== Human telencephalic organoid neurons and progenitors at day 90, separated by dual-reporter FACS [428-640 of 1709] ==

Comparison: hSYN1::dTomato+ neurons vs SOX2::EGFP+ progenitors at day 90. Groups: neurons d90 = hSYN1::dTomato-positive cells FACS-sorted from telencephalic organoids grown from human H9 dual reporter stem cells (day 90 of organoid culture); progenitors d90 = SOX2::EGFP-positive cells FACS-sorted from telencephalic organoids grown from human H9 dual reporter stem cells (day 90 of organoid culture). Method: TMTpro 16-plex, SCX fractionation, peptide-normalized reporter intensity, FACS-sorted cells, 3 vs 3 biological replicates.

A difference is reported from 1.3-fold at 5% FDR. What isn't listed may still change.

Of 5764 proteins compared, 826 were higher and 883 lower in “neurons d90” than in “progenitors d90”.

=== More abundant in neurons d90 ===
Immunoglobulin superfamily member 3 (IGSF3): 1.7×, 3/3 agree; Putative phospholipase B-like 2 (PLBD2): 1.7×, 3/3 agree; Neurolysin, mitochondrial (NLN): 1.7×, 3/3 agree; LIM and calponin homology domains-containing protein 1 (LIMCH1): 1.7×, 3/3 agree; Transmembrane protein 126A (TMEM126A): 1.7×, 3/3 agree; Glutamate receptor 3 (GRIA3): 1.7×, 3/3 agree; NAC-alpha domain-containing protein 1 (NACAD): 1.7×, 3/3 agree; Transmembrane protein 70, mitochondrial (TMEM70): 1.7×, 3/3 agree.
Acyl-coenzyme A thioesterase 13 (ACOT13): 1.7×, 3/3 agree; NAD(P) transhydrogenase, mitochondrial (NNT): 1.7×, 3/3 agree; tRNA methyltransferase 10 homolog C (TRMT10C): 1.7×, 3/3 agree; Atlastin-1 (ATL1): 1.7×, 3/3 agree; Tetratricopeptide repeat protein 9A (TTC9): 1.7×, 3/3 agree; Transgelin-3 (TAGLN3): 1.7×, 3/3 agree; Caytaxin (ATCAY): 1.7×, 3/3 agree; Vacuolar protein sorting-associated protein 26B (VPS26B): 1.7×, 3/3 agree.
Mitogen-activated protein kinase 8 (MAPK8): 1.7×, 3/3 agree; GTP-binding protein REM 2 (REM2): 1.7×, 3/3 agree; Protein NipSnap homolog 1 (NIPSNAP1): 1.7×, 3/3 agree; CUGBP Elav-like family member 4 (CELF4): 1.7×, 3/3 agree; Coiled-coil domain-containing protein 92 (CCDC92): 1.7×, 3/3 agree; Translation initiation factor IF-3, mitochondrial (MTIF3): 1.7×, 3/3 agree; GTP-binding protein Di-Ras1 (DIRAS1): 1.7×, 3/3 agree; Calcium/calmodulin-dependent protein kinase kinase 1 (CAMKK1): 1.7×, 3/3 agree.
Tripartite motif-containing protein 3 (TRIM3): 1.7×, 3/3 agree; Oxaloacetate tautomerase FAHD1, mitochondrial (FAHD1): 1.7×, 3/3 agree; TIP41-like protein (TIPRL): 1.7×, 3/3 agree; Protein RUFY3 (RUFY3): 1.7×, 3/3 agree; Nucleolar protein 4-like (NOL4L): 1.7×, 3/3 agree; Mitochondrial import inner membrane translocase subunit Tim9 (TIMM9): 1.7×, 3/3 agree; Ras-related protein Rab-12 (RAB12): 1.7×, 3/3 agree; Isocitrate dehydrogenase [NAD] subunit beta, mitochondrial (IDH3B): 1.7×, 3/3 agree.
Alpha-ketoglutarate dehydrogenase component 4 (KGD4): 1.7×, 3/3 agree; Solute carrier family 25 member 53 (SLC25A53): 1.7×, 3/3 agree; U7 snRNA-associated Sm-like protein LSm11 (LSM11): 1.7×, 3/3 agree; Liprin-alpha-2 (PPFIA2): 1.7×, 3/3 agree; Transcriptional activator MN1 (MN1): 1.7×, 3/3 agree; Spermatid perinuclear RNA-binding protein (STRBP): 1.7×, 3/3 agree; Guanine nucleotide-binding protein G(i) subunit alpha-1 (GNAI1): 1.7×, 3/3 agree; Anoctamin-8 (ANO8): 1.7×, 3/3 agree.
Methionyl-tRNA formyltransferase, mitochondrial (MTFMT): 1.7×, 3/3 agree; Stearoyl-CoA desaturase 5 (SCD5): 1.7×, 3/3 agree; Cytoplasmic polyadenylation element-binding protein 4 (CPEB4): 1.7×, 3/3 agree; Y-box-binding protein 2 (YBX2): 1.7×, 3/3 agree; NADH dehydrogenase [ubiquinone] 1 alpha subcomplex assembly factor 3 (NDUFAF3): 1.7×, 3/3 agree; Cortactin-binding protein 2 (CTTNBP2): 1.7×, 3/3 agree; Ankyrin repeat and SOCS box protein 6 (ASB6): 1.7×, 3/3 agree; H(+)/Cl(-) exchange transporter 6 (CLCN6): 1.7×, 3/3 agree.
ATP synthase F(1) complex subunit delta, mitochondrial (ATP5F1D): 1.7×, 3/3 agree; Neurofilament light polypeptide (NEFL): 1.7×, 3/3 agree; Neural cell adhesion molecule L1 (L1CAM): 1.7×, 3/3 agree; Kinesin heavy chain isoform 5C (KIF5C): 1.7×, 3/3 agree; Armadillo repeat-containing X-linked protein 1 (ARMCX1): 1.7×, 3/3 agree; Calcium-independent phospholipase A2-gamma (PNPLA8): 1.7×, 3/3 agree; Cytochrome c oxidase assembly protein COX16 homolog, mitochondrial (COX16): 1.7×, 3/3 agree; DnaJ homolog subfamily B member 5 (DNAJB5): 1.7×, 3/3 agree.
Mitochondrial carrier homolog 2 (MTCH2): 1.7×, 3/3 agree; Sodium/potassium-transporting ATPase subunit alpha-3 (ATP1A3): 1.6×, 3/3 agree; Costars family protein ABRACL (ABRACL): 1.6×, 3/3 agree; Cytosolic acyl coenzyme A thioester hydrolase (ACOT7): 1.6×, 3/3 agree; ATP synthase peripheral stalk subunit F6, mitochondrial (ATP5PF): 1.6×, 3/3 agree; Amyloid-beta A4 precursor protein-binding family A member 1 (APBA1): 1.6×, 3/3 agree; Serine/threonine-protein phosphatase 2A 56 kDa regulatory subunit beta isoform (PPP2R5B): 1.6×, 3/3 agree; Small ribosomal subunit protein uS10m (MRPS10): 1.6×, 3/3 agree.
Jupiter microtubule associated homolog 1 (JPT1): 1.6×, 3/3 agree; Transcription factor 20 (TCF20): 1.6×, 3/3 agree; Very low-density lipoprotein receptor (VLDLR): 1.6×, 3/3 agree; Catenin alpha-2 (CTNNA2): 1.6×, 3/3 agree; Calcium/calmodulin-dependent protein kinase kinase 2 (CAMKK2): 1.6×, 3/3 agree; Telomeric repeat-binding factor 2-interacting protein 1 (TERF2IP): 1.6×, 3/3 agree; ATP synthase F(0) complex subunit f, mitochondrial (ATP5MF): 1.6×, 3/3 agree; Optic atrophy 3 protein (OPA3): 1.6×, 3/3 agree.
Putative hydrolase DDAH2 (DDAH2): 1.6×, 3/3 agree; Armadillo repeat-containing X-linked protein 2 (ARMCX2): 1.6×, 3/3 agree; Mitochondrial transcription rescue factor 1 (MTRES1): 1.6×, 3/3 agree; Bifunctional UDP-N-acetylglucosamine 2-epimerase/N-acetylmannosamine kinase (GNE): 1.6×, 3/3 agree; Histone-lysine N-methyltransferase SETMAR (SETMAR): 1.6×, 3/3 agree; Mitochondrial import inner membrane translocase subunit Tim23 (TIMM23): 1.6×, 3/3 agree; RNA 2'-O-methyltransferase FBLL1 (FBLL1): 1.6×, 3/3 agree; Ras-related protein Rab-39A (RAB39A): 1.6×, 3/3 agree.
MICOS complex subunit MIC25 (CHCHD6): 1.6×, 3/3 agree; B-cell lymphoma/leukemia 11B (BCL11B): 1.6×, 3/3 agree; Protein LSM14 homolog B (LSM14B): 1.6×, 3/3 agree; Ras-related protein Rab-4B (RAB4B): 1.6×, 3/3 agree; Protein NipSnap homolog 3A (NIPSNAP3A): 1.6×, 3/3 agree; Septin-5 (SEPTIN5): 1.6×, 3/3 agree; Platelet-activating factor acetylhydrolase IB subunit alpha1 (PAFAH1B3): 1.6×, 3/3 agree; Cytoplasmic 60S subunit biogenesis factor ZNF622 (ZNF622): 1.6×, 3/3 agree.
RNA-binding protein Nova-2 (NOVA2): 1.6×, 3/3 agree; Collagen alpha-1(I) chain (COL1A1): 1.6×, 3/3 agree; Protein TANC2 (TANC2): 1.6×, 3/3 agree; Diacylglycerol kinase epsilon (DGKE): 1.6×, 3/3 agree; Syntaxin-12 (STX12): 1.6×, 3/3 agree; GRB2-associated and regulator of MAPK protein 1 (GAREM1): 1.6×, 3/3 agree; Neurexin-2 (NRXN2): 1.6×, 3/3 agree; Ran-binding protein 6 (RANBP6): 1.6×, 3/3 agree.
Beta-1,4 N-acetylgalactosaminyltransferase 1 (B4GALNT1): 1.6×, 3/3 agree; V-type proton ATPase 116 kDa subunit a 1 (ATP6V0A1): 1.6×, 3/3 agree; Citrate synthase, mitochondrial (CS): 1.6×, 3/3 agree; E3 ubiquitin-protein ligase TRIM32 (TRIM32): 1.6×, 3/3 agree; Glycerol-3-phosphate dehydrogenase 1-like protein (GPD1L): 1.6×, 3/3 agree; 6-phosphofructo-2-kinase/fructose-2,6-bisphosphatase 2 (PFKFB2): 1.6×, 3/3 agree; Secretory carrier-associated membrane protein 1 (SCAMP1): 1.6×, 3/3 agree; Calcium/calmodulin-dependent protein kinase type II subunit gamma (CAMK2G): 1.6×, 3/3 agree.
Mitochondrial import inner membrane translocase subunit Tim13 (TIMM13): 1.6×, 3/3 agree; Malate dehydrogenase, mitochondrial (MDH2): 1.6×, 3/3 agree; Phosphatidylserine decarboxylase proenzyme, mitochondrial (PISD): 1.6×, 3/3 agree.

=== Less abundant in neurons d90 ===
Replication factor C subunit 4 (RFC4): 2.1×, 3/3 agree; CD99 antigen (CD99): 2.1×, 3/3 agree; Glycogenin-1 (GYG1): 2.1×, 3/3 agree; Glucoside xylosyltransferase 1 (GXYLT1): 2.1×, 3/3 agree; Laminin subunit beta-2 (LAMB2): 2.1×, 3/3 agree; S-adenosylmethionine synthase isoform type-2 (MAT2A): 2×, 3/3 agree; Heme-binding protein 1 (HEBP1): 2×, 3/3 agree; Serpin B6 (SERPINB6): 2×, 3/3 agree; Muscleblind-like protein 1 (MBNL1): 2×, 3/3 agree; Homeobox protein EMX2 (EMX2): 2×, 3/3 agree; LIM domain and actin-binding protein 1 (LIMA1): 2×, 3/3 agree; Adenylate kinase 4, mitochondrial (AK4): 2×, 3/3 agree; 1,4-alpha-glucan-branching enzyme (GBE1): 2×, 3/3 agree; Signal transducer and activator of transcription 1-alpha/beta (STAT1): 2×, 3/3 agree; BTB/POZ domain-containing protein KCTD1 (KCTD1): 2×, 3/3 agree; Coiled-coil domain-containing protein 8 (CCDC8): 2×, 3/3 agree; Bifunctional epoxide hydrolase 2 (EPHX2): 2×, 3/3 agree.
Sal-like protein 2 (SALL2): 2×, 3/3 agree; 3'-5' exoribonuclease 1 (ERI1): 2×, 3/3 agree; DnaJ homolog subfamily C member 9 (DNAJC9): 2×, 3/3 agree; Semaphorin-5B (SEMA5B): 2×, 3/3 agree; Synaptic vesicle membrane protein VAT-1 homolog-like (VAT1L): 2×, 3/3 agree; Pachytene checkpoint protein 2 homolog (TRIP13): 2×, 3/3 agree; GDP-fucose protein O-fucosyltransferase 4 (FUT11): 2×, 3/3 agree; Cytoskeleton-associated protein 2 (CKAP2): 2×, 3/3 agree; Tetraspanin-6 (TSPAN6): 2×, 3/3 agree; SPARC (SPARC): 2×, 3/3 agree; Peptidyl-prolyl cis-trans isomerase FKBP10 (FKBP10): 2×, 3/3 agree; Kinesin-like protein KIF23 (KIF23): 2×, 3/3 agree; Replication factor C subunit 2 (RFC2): 2×, 3/3 agree; Zinc finger protein 800 (ZNF800): 2×, 3/3 agree; Annexin A11 (ANXA11): 2×, 3/3 agree; HAUS augmin-like complex subunit 8 (HAUS8): 2×, 3/3 agree; Tubulin gamma-1 chain (TUBG1): 2×, 3/3 agree.
Ribonucleoside-diphosphate reductase subunit M2 (RRM2): 2×, 3/3 agree; Signal transducer and activator of transcription 5B (STAT5B): 2×, 3/3 agree; Acidic leucine-rich nuclear phosphoprotein 32 family member E (ANP32E): 2×, 3/3 agree; Cartilage-associated protein (CRTAP): 2×, 3/3 agree; Dehydrogenase/reductase SDR family member 6 (BDH2): 2×, 3/3 agree; Jupiter microtubule associated homolog 2 (JPT2): 2×, 3/3 agree; Nuclear autoantigenic sperm protein (NASP): 2×, 3/3 agree; Pre-B-cell leukemia transcription factor-interacting protein 1 (PBXIP1): 2×, 3/3 agree; Unconventional myosin-IXb (MYO9B): 2×, 3/3 agree; Phosphoglucomutase-1 (PGM1): 2×, 3/3 agree; Zinc finger and BTB domain-containing protein 20 (ZBTB20): 1.9×, 3/3 agree; Protein IMPACT (IMPACT): 1.9×, 3/3 agree; Astrocytic phosphoprotein PEA-15 (PEA15): 1.9×, 3/3 agree; Integrin alpha-6 (ITGA6): 1.9×, 3/3 agree; Protein PALS1 (PALS1): 1.9×, 3/3 agree; Zinc finger CCHC domain-containing protein 9 (ZCCHC9): 1.9×, 3/3 agree; SWI/SNF-related matrix-associated actin-dependent regulator of chromatin subfamily E member 1-related (HMG20B): 1.9×, 3/3 agree.
Protein kinase C and casein kinase substrate in neurons protein 3 (PACSIN3): 1.9×, 3/3 agree; Pterin-4-alpha-carbinolamine dehydratase (PCBD1): 1.9×, 3/3 agree; Cytochrome P450 20A1 (CYP20A1): 1.9×, 3/3 agree; Actin-binding protein WASF2 (WASF2): 1.9×, 3/3 agree; HAUS augmin-like complex subunit 5 (HAUS5): 1.9×, 3/3 agree; Flap endonuclease 1 (FEN1): 1.9×, 3/3 agree; Inhibitor of growth protein 5 (ING5): 1.9×, 3/3 agree; Probable glutathione peroxidase 8 (GPX8): 1.9×, 3/3 agree; DNA (cytosine-5)-methyltransferase 3B (DNMT3B): 1.9×, 3/3 agree; HMG box transcription factor BBX (BBX): 1.9×, 3/3 agree; Arf-GAP with coiled-coil, ANK repeat and PH domain-containing protein 2 (ACAP2): 1.9×, 3/3 agree; Phosphorylase b kinase regulatory subunit alpha, skeletal muscle isoform (PHKA1): 1.9×, 3/3 agree; Integrin alpha-2 (ITGA2): 1.9×, 3/3 agree; Partitioning defective 3 homolog (PARD3): 1.9×, 3/3 agree; Segment polarity protein dishevelled homolog DVL-2 (DVL2): 1.9×, 3/3 agree; Moesin (MSN): 1.9×, 3/3 agree; Transcriptional coactivator YAP1 (YAP1): 1.9×, 3/3 agree.
Replication factor C subunit 3 (RFC3): 1.9×, 3/3 agree; Adapter SH3BGRL (SH3BGRL): 1.9×, 3/3 agree; Cdc42 effector protein 4 (CDC42EP4): 1.9×, 3/3 agree; Dedicator of cytokinesis protein 1 (DOCK1): 1.9×, 3/3 agree; Serine-protein kinase ATM (ATM): 1.9×, 3/3 agree; Copine-2 (CPNE2): 1.9×, 3/3 agree; Guanine nucleotide-binding protein G(I)/G(S)/G(O) subunit gamma-10 (GNG10): 1.9×, 3/3 agree; Mitochondrial amidoxime reducing component 2 (MTARC2): 1.9×, 3/3 agree; Neuronal PAS domain-containing protein 3 (NPAS3): 1.9×, 3/3 agree; Sulfotransferase 1A1 (SULT1A1): 1.9×, 3/3 agree; Methionine adenosyltransferase 2 subunit beta (MAT2B): 1.9×, 3/3 agree; Transcription factor SOX-3 (SOX3): 1.9×, 3/3 agree; STE20/SPS1-related proline-alanine-rich protein kinase (STK39): 1.9×, 3/3 agree; Endoplasmic reticulum aminopeptidase 1 (ERAP1): 1.9×, 3/3 agree; Nucleosome assembly protein 1-like 1 (NAP1L1): 1.9×, 3/3 agree; Glutathione S-transferase Mu 1 (GSTM1): 1.9×, 3/3 agree; Galactose mutarotase (GALM): 1.9×, 3/3 agree.
Far upstream element-binding protein 3 (FUBP3): 1.8×, 3/3 agree; Elongator complex protein 4 (ELP4): 1.8×, 3/3 agree; RNA-binding protein Musashi homolog 1 (MSI1): 1.8×, 3/3 agree; Palladin (PALLD): 1.8×, 3/3 agree; Replication factor C subunit 1 (RFC1): 1.8×, 3/3 agree; Ribonuclease H2 subunit B (RNASEH2B): 1.8×, 3/3 agree; Centrin-3 (CETN3): 1.8×, 3/3 agree; Sterol O-acyltransferase 1 (SOAT1): 1.8×, 3/3 agree; Beta-1,3-glucosyltransferase (B3GLCT): 1.8×, 3/3 agree; Glycine amidinotransferase, mitochondrial (GATM): 1.8×, 3/3 agree; Growth factor receptor-bound protein 10 (GRB10): 1.8×, 3/3 agree; Kinetochore-associated protein 1 (KNTC1): 1.8×, 3/3 agree; Alpha-actinin-1 (ACTN1): 1.8×, 3/3 agree; High mobility group protein B2 (HMGB2): 1.8×, 3/3 agree; Prostaglandin reductase 3 (PTGR3): 1.8×, 3/3 agree; Xaa-Arg dipeptidase (PM20D2): 1.8×, 3/3 agree; Telomere-associated protein RIF1 (RIF1): 1.8×, 3/3 agree.
Succinate--CoA ligase [GDP-forming] subunit beta, mitochondrial (SUCLG2): 1.8×, 3/3 agree; Replication protein A 70 kDa DNA-binding subunit (RPA1): 1.8×, 3/3 agree; HAUS augmin-like complex subunit 1 (HAUS1): 1.8×, 3/3 agree; Protein CIP2A (CIP2A): 1.8×, 3/3 agree.